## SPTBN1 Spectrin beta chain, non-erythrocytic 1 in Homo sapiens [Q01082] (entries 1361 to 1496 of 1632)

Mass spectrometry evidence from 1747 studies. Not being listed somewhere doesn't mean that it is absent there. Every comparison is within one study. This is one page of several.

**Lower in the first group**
human imBMEP-A immortalized bone marrow erythroid progenitor cells | day 7 vs day 0 of differentiation | 7.8x (n=8)
human induced pluripotent stem cells 201B7 vs human dermal fibroblasts HDF1388 in culture | iPSC 201B7 vs parental dermal fibroblasts | 2.1x (n=3)
human KOLF2.1J iPSCs differentiated into neurons in culture | day 3 of neuronal differentiation vs undifferentiated iPSCs | 2.3x (n=5)
human NGN3-inducible iPSC-derived neurons (NGN3m line) differentiated in culture | day 3 vs day 0 of doxycycline-induced NGN3 differentiation | 1.8x (n=3)
human iPSC-derived (KOLF2.1J) neurons differentiated for 21 days | HSV-1 (MOI 0.1, 5 days) vs mock infection | 1.6x (n=3)
human iPSC-derived (KOLF2.1J) neurons differentiated for 21 days | HSV-1 (MOI 1, 5 days) vs mock infection | 1.9x (n=3)
human JMSU1 bladder cancer cells | erdafitinib-resistant vs parental | 1.6x (n=3)
human K029A melanoma cells | chronic BRAF-inhibitor resistant vs parental, both DMSO-treated | 2.1x (n=3)
lysosomes isolated by Lyso-IP from human K562 CRISPRi cells (total lysosomal extract) | ATP6V1E1 knockdown vs non-targeting control | 3.9x (n=3)
human K562 chronic myeloid leukemia cells and their imatinib-resistant derivative ImR | imatinib-resistant ImR vs parental K562, both drug-free | 3.1x (n=4)
adjacent non-tumour kidney tissue from patients with chromophobe renal cell carcinoma | chromophobe renal cell carcinoma tumour vs adjacent healthy kidney tissue | 2x (n=10)
RIPA-insoluble protein fraction of human liver tissue | severe alcohol-related hepatitis vs healthy liver | 1.7x (n=11)
human LNCaP prostate cancer cells vs human RWPE-1 benign prostate epithelial cells | LNCaP prostate cancer cells vs benign RWPE-1 cells, both in MEM | 3.7x (n=3)
surgically resected lung tissue from lung adenocarcinoma patients | lung adenocarcinoma vs matched adjacent normal lung | 2.6x (n=22)
lung tissue of non-small cell lung cancer patients | lung tumor vs normal tumor-adjacent tissue | 2.8x (n=25)
soluble protein fraction of human lung tissue | idiopathic pulmonary fibrosis vs non-ILD control | 1.7x (n=5)
airway cells laser-microdissected from human lung tissue sections | fibrotic honeycomb airways vs non-fibrotic control airways | 1.8x (n=6)
monocyte-derived myeloid cells from healthy human blood donors vs monocytes from healthy human blood donors | M1 macrophages vs monocytes | 2.1x (n=3)
monocyte-derived myeloid cells from healthy human blood donors vs monocytes from healthy human blood donors | M2 macrophages vs monocytes | 2.5x (n=3)
IL-2 expanded human MAIT cells isolated from blood and cultured | stimulation (anti-CD3/CD28, IL-12, IL-18, 18 h) vs IL-2 only | 1.7x (n=4)
human MCF7 breast cancer cells | tamoxifen-resistant (TAMR) vs parental, both serum-starved and unstimulated | 2.4x (n=3)
human MCF7 breast cancer cells | tamoxifen-resistant (TAMR) cells with 4-hydroxytamoxifen vs parental cells in normal medium | 2x (n=3)
human MD55A3 melanoma cells | IFNγ (250 U/ml, 48 h) vs untreated | 1.9x (n=2)
in vitro polarized macrophages derived from blood monocytes of healthy donors | M1 polarization (LPS + IFN-gamma) vs M2 polarization (IL-4 + IL-13) | 2.3x (n=3)
primary human myotubes differentiated in culture from skeletal muscle myoblasts in serum-free medium | IGF1 supplementation vs none, day 9 of differentiation | 1.6x (n=4)
primary human myotubes differentiated in culture from skeletal muscle myoblasts in serum-free medium | IGF1 supplementation vs none, day 10 of differentiation | 1.7x (n=4)
3D neural stem cell spheroids derived from human SBAD2 iPSCs by neural induction vs human SBAD2 induced pluripotent stem cells | day 21 neural stem cells vs day 0 iPSCs | 1.6x (n=5)
hSYN1::dTomato-positive cells FACS-sorted from telencephalic organoids grown from human H9 dual reporter stem cells | day 120 vs day 40 in hSYN1::dTomato+ neurons | 1.4x (n=3)
human PANC-1 pancreatic cancer cells | P3H1 siRNA vs control siRNA | 1.8x (n=3)
saliva of adults with stage III grade C periodontitis | 1 month after non-surgical periodontal treatment vs before treatment | 1.6x (n=10)
saliva of adults with stage III grade C periodontitis | 6 months after non-surgical periodontal treatment vs before treatment | 1.6x (n=10)
human SH-SY5Y neuroblastoma cells | differentiated vs undifferentiated, wild type | 1.6x (n=3)
human SKBR3 cells | 10-fold excess cysteine vs complete medium (24 h) | 1.9x (n=3)
skin biopsies of human volunteers and psoriasis patients | psoriatic lesional skin vs healthy skin | 2.4x (n=5)
skin biopsies of human volunteers and psoriasis patients | lesional vs normally looking skin of psoriasis patients | 1.7x (n=5)
in vitro stimulated primary human T cells | chronic vs acute stimulation at day 6 | 1.9x (n=3)
in vitro stimulated primary human T cells | chronic vs acute stimulation at day 8 | 2.5x (n=3)
PMA-differentiated human THP-1 macrophages vs human THP-1 cells | PMA-differentiated M0 macrophages vs undifferentiated THP-1 monocytes | 1.8x (n=3)
human U1 promonocytic cells latently infected with HIV-1 | DON plus prostratin vs untreated | 1.4x (n=3)
human U937 promonocytic cells | DON vs untreated | 1.4x (n=3)
human U937 promonocytic cells | DON plus prostratin vs untreated | 1.4x (n=3)
human UM-Chor1 chordoma cells expressing Cas9 | TBXT-inhibiting DARPin D4 vs control DARPin E3_5, both with non-targeting sgRNA | 1.5x (n=3)
uterine fibroid tissue from women undergoing surgery vs uterine myometrium tissue from women undergoing surgery for uterine fibroids | fibroid vs myometrium | 1.4x (n=39)
human WaGa Merkel cell carcinoma cells | TA shRNA knockdown vs no knockdown, both with doxycycline for 9 days | 1.5x (n=3)
human WERI-RB1 retinoblastoma cells | etoposide-resistant WERI-ETOR vs parental WERI-RB1 | 1.5x (n=5)

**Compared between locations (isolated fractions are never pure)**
Homo sapiens | embryonal carcinoma cells vs foreskin fibroblasts | 1.6x lower (n=3)
Homo sapiens A549 cells | late vs early endosomes, infected without amphotericin B | 3.7x lower (n=3)
Homo sapiens | primary adipocytes vs stromal vascular fraction | 1.8x higher (n=7)
guanidine-HCl extracts of thoracic aortic aneurysm tissue from patients | heparin cation exchange peak vs protein extract | 2.6x higher (n=4)
extracellular vesicles isolated by density gradient from postmortem brain tissue of individuals with Alzheimer's disease | density fraction 4 (endo-lysosomal-enriched EVs) vs fraction 1 (plasma membrane-enriched EVs) | 1.7x higher (n=8)
washed milk fat globules from human breast milk | milk fat globule membrane fraction vs intact milk fat globules | 4x higher (n=12)
archival FFPE triple-negative breast cancer tissue, laser-microdissected cellular neighborhoods | immune-enriched vs tumor-enriched cellular neighborhood | 2.2x lower (n=4)
Homo sapiens cardiac progenitor cells extracellular vesicles | P1 subpopulation vs unfractionated bulk sEVs | 3.8x lower (n=4)
small extracellular vesicles from human cardiac progenitor cell cultures, SEC-separated | P1 vs P2 subpopulation | 3.2x lower (n=4)
FACS-sorted T cell populations from peripheral blood of healthy adult volunteers | MAIT cells vs non-MAIT CD3+ T cells | 1.9x lower (n=3)
FACS-sorted T cell populations from peripheral blood of healthy adult volunteers | MAIT cells vs non-MAIT CD8+ T cells | 1.7x lower (n=3)
Homo sapiens CD4+ T cells | nucleus vs cytosol, resting cells | 4.3x higher (n=3)
cortical brain tissue of healthy adult humans | isolated cerebral vessels vs bulk cortical tissue | 2.5x lower (n=4)
Homo sapiens cultured cells | nucleus vs cytoplasm in mock-infected cells | 41x higher (n=4)
conditioned medium of human DiFi colorectal cancer cells | exomeres vs extracellular vesicle pellet, 2D culture | 3.3x higher (n=3)
conditioned medium of human DiFi colorectal cancer cells | supermeres vs extracellular vesicle pellet, 2D culture | 3.5x higher (n=3)
conditioned medium of human DiFi colorectal cancer cells grown in a 3D hollow-fiber bioreactor | heavy EVs vs small EVs | quantified only in Heavy EVs (n=4)
conditioned medium of human DiFi colorectal cancer cells grown in a 3D hollow-fiber bioreactor | non-vesicular fraction vs small EVs | quantified only in Non-vesicular (n=4)
laser-capture microdissected formalin-fixed lung tissue from humans | epithelium overlying fibroblastic foci vs IPF alveoli | 2.5x lower (n=11)
Homo sapiens | fibroblastic focus vs adjacent alveoli | 2.1x lower (n=6)
laser-capture microdissected formalin-fixed lung tissue from humans | fibroblastic foci vs IPF alveoli | 1.8x lower (n=12)
Homo sapiens foreskin fibroblasts | nuclear vs cytoplasmic fraction, mock-infected | 3.1x higher (n=3)
Homo sapiens HBMEC/ciB cells | plasma membrane vs crude membrane in HBMEC/ciB cells | 1.9x higher (n=3)
Homo sapiens hCMEC/D3 cells | plasma membrane vs crude membrane in hCMEC/D3 cells | 1.9x higher (n=3)
Homo sapiens | HCT116 vs HCT15 cells, both with BSA vehicle | 2.1x lower (n=6)
Homo sapiens HEK293 cells | plasma membrane vs whole cell lysate | 6.2x higher (n=3)
Homo sapiens HEK293F cells | nuclear fraction vs cytoplasmic fraction | 4.8x higher (n=4)
human HEK293T cells expressing cleavable epitope-tagged REEP5 | microsomes vs cell lysate | 1.9x lower (n=3)
human HEK293T cells expressing cleavable epitope-tagged SEC61b | microsomes vs cell lysate | 1.7x lower (n=3)
Homo sapiens | hepatic stellate cells vs hepatocytes | 1.7x lower (n=3)
Homo sapiens | HepG2 cells vs PH5CH hepatocytes | 2.1x higher (n=3)
Homo sapiens | Huh-7 Lunet hepatoma cells vs HEK293 cells | 4.4x higher (n=4)
extracellular vesicles from conditioned medium of human Jurkat cells | 100,000 g pellet vs 10,000 g pellet | 2x lower (n=3)
Homo sapiens | KURAMOCHI vs OVSAHO cells | 2.6x higher (n=6)
Homo sapiens | KURAMOCHI vs NIHOVCAR3 cells | 2.1x higher (n=6)
Homo sapiens | KURAMOCHI vs CAOV3 cells | 1.5x lower (n=6)
sorted cells of the IDH1-mutant astrocytoma-derived line LGG275 after growth factor withdrawal | CD44-negative GLAST-negative oligodendrocyte-like cells vs CD44-positive GLAST-positive astrocyte-like cells | 1.7x lower (n=3)
Homo sapiens | liver sinusoidal endothelial cells vs hepatocytes | 2.3x lower (n=3)
extracellular vesicles from human MDA-MB-231 breast cancer cells | MoVes vs small EVs | 2.6x higher (n=3)
Homo sapiens | monocytes vs CD8+ T cells | 3.2x lower (n=4)
human neural stem cells | nucleus vs whole cell input | 2.1x higher (n=4)
human neural stem cells | nucleus vs cytosol | 2.3x higher (n=4)
Homo sapiens | hSYN1::dTomato+ neurons vs SOX2::EGFP+ progenitors at day 40 | 1.5x higher (n=3)
Homo sapiens | hSYN1::dTomato+ neurons vs SOX2::EGFP+ progenitors at day 60 | 1.4x higher (n=3)
Homo sapiens | islets vs exocrine tissue, non-pregnant | 1.6x lower (n=6)
Homo sapiens | PC3 vs 22RV1 cells, both vehicle controls in full medium | 1.6x higher (n=2)
Homo sapiens prefrontal cortex | large EVs vs small EVs, both from non-demented controls | 4.3x lower (n=3, technical repeats)
Homo sapiens | regulatory T cells vs conventional CD4+ T cells | 1.7x lower (n=3)
Homo sapiens | RKO cells vs iPSCs | 1.7x lower (n=3)
formalin-fixed paraffin-embedded mid-gestation human fetal brain tissue (14-16 gestational weeks) | spinal cord vs cerebral cortex | 2.4x higher (n=6)
Homo sapiens | subacromial bursa vs supraspinatus tendon | 1.9x higher (n=7)
human SW480 colorectal cancer cells | large extracellular vesicles vs cell lysate | 2x higher (n=3)
human SW480 colorectal cancer cells | small membrane-bound remnants vs cell lysate | 2.7x higher (n=3)
human SW620 colorectal cancer cells | large extracellular vesicles vs cell lysate | 2.2x higher (n=3)
human SW620 colorectal cancer cells | small membrane-bound remnants vs cell lysate | 1.8x higher (n=3)
Homo sapiens trophectoderm stem cells | extracellular vesicles vs whole cell lysate | 2.4x lower (n=6)
Homo sapiens | whole adipose tissue vs stromal vascular fraction | 1.8x higher (n=7)

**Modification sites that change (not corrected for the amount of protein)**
K1809 acetylation (Q01082): human HAP1 cells | HDAC3 knockout with catalytically inactive HDAC3 vs wild type | 1.3x lower (n=3)
K1998 acetylation (Q01082): human HAP1 cells | HDAC3 knockout with catalytically inactive HDAC3 vs wild type | 1.4x lower (n=3)
K355 acetylation (Q01082): human HAP1 cells | HDAC3 knockout with catalytically inactive HDAC3 vs wild type | 1.5x lower (n=3)
K401 acetylation (Q01082): human HAP1 cells | HDAC3 knockout with catalytically inactive HDAC3 vs wild type | 1.4x lower (n=3)
K784 acetylation (Q01082): human HAP1 cells | HDAC3 knockout with catalytically inactive HDAC3 vs wild type | 1.3x lower (n=3)
S1302 phosphorylation (Q01082): human cardiac myocytes (HCM) in culture | 10% serum (10 min) vs untreated | 4.8x higher (n=4)
S1447 phosphorylation (Q01082): human PANC-1 pancreatic carcinoma cells | vvDD-IL2 vaccinia virus infection vs mock | 3.1x higher (n=4)
S1557 phosphorylation (Q01082): human retinal pigment epithelial cells | okadaic acid vs untreated | 3.3x higher (n=3)
S1559 phosphorylation (Q01082): human PANC-1 pancreatic carcinoma cells | vvDD-IL2 vaccinia virus infection vs mock | 2.5x higher (n=4)
S2041 phosphorylation (Q01082): washed blood platelets from healthy adult volunteers | CRP-XL (10 µg/ml, 5 min) vs resting | 1.5x higher (n=5)
S2048 phosphorylation (Q01082): washed blood platelets from healthy adult volunteers | CRP-XL (10 µg/ml, 5 min) vs resting | 2.2x higher (n=5)
S2074 phosphorylation (Q01082): human DLD-1 cells | 10% serum (10 min) vs untreated | 1.7x higher (n=4)
S2102 phosphorylation (Q01082): human 59M ovarian cancer cells | CT45 siRNA vs control siRNA, untreated | 1.9x lower (n=4)
S2102 phosphorylation (Q01082): human 59M ovarian cancer cells | CT45 siRNA vs control siRNA, carboplatin | 2.1x lower (n=4)
S2102 phosphorylation (Q01082): human retinal pigment epithelial cells | okadaic acid vs untreated | 1.5x lower (n=3)
S2102 phosphorylation (Q01082): human RPE-1 retinal pigment epithelial cells | DYRK1A(WT)-SFB overexpression vs parental | 1.5x higher (n=4)
S2102 phosphorylation (Q01082): human RPE-1 retinal pigment epithelial cells | kinase-dead DYRK1A(K188R)-SFB vs wild-type DYRK1A-SFB overexpression | 1.8x lower (n=4)
S2102 phosphorylation (Q01082): differentiated human SGBS adipocytes at day 12 vs human SGBS preadipocytes | differentiated adipocytes (solvent) vs preadipocytes | 6.2x higher (n=4)
S2102 phosphorylation (Q01082): human skin-derived mast cells cultured from skin | SCF (30 min) vs untreated | 1.8x lower (n=3)
S2102 phosphorylation (Q01082): human skin-derived mast cells cultured from foreskin tissue | SCF (30 min) vs untreated | 1.8x lower (n=3)
S2102 phosphorylation (Q01082): human pluripotent stem cells differentiating into cerebral organoids | 8 days vs 0 min of differentiation | 1.3x lower (n=4)
S2102 phosphorylation (Q01082): human SW837 colorectal cancer cells | MRTX1257 (72 h) vs DMSO | 1.4x higher (n=4)
S2106 phosphorylation (Q01082): human pluripotent stem cells differentiating into cerebral organoids | 8 days vs 0 min of differentiation | 1.4x lower (n=4)
S2128 phosphorylation (Q01082): human BL-2 Burkitt lymphoma cells | 30 min anti-IgM stimulation vs unstimulated, both with DMSO solvent | 1.4x lower (n=2)
S2128 phosphorylation (Q01082): human PANC-1 pancreatic carcinoma cells | vvDD-IL2 vaccinia virus infection vs mock | 1.4x higher (n=4)
S2128 phosphorylation (Q01082): human RPE-1 retinal pigment epithelial cells | DYRK1A(WT)-SFB overexpression vs parental | 1.7x higher (n=4)
S2128 phosphorylation (Q01082): human pluripotent stem cells differentiating into cerebral organoids | 4 days vs 0 min of differentiation | 1.4x higher (n=4)
S2138 phosphorylation (Q01082): human HMEC-1 microvascular endothelial cells | calcium ionophore-derived EVs (30 min) vs PBS | 1.6x higher (n=3)
S2138 phosphorylation (Q01082): human Jurkat T cells | activation for 6 h vs unstimulated | 6.3x higher (n=3)
S2138 phosphorylation (Q01082): human RPE1 epithelial cells | DYRK1B-SFB overexpression (doxycycline, 36 h) vs DYRK1B control line | 1.3x lower (n=2)
S2138 phosphorylation (Q01082): differentiated human SGBS adipocytes at day 12 vs human SGBS preadipocytes | differentiated adipocytes (solvent) vs preadipocytes | 6.2x higher (n=4)
S2138 phosphorylation (Q01082): human pluripotent stem cells differentiating into cerebral organoids | 4 days vs 0 min of differentiation | 1.5x lower (n=4)
S2138 phosphorylation (Q01082): human pluripotent stem cells differentiating into cerebral organoids | 8 days vs 0 min of differentiation | 1.6x lower (n=4)
S2138 phosphorylation (Q01082): human U251 glioblastoma cells | 10 µM ALGERNON (72 h) vs untreated | 17x higher (n=4)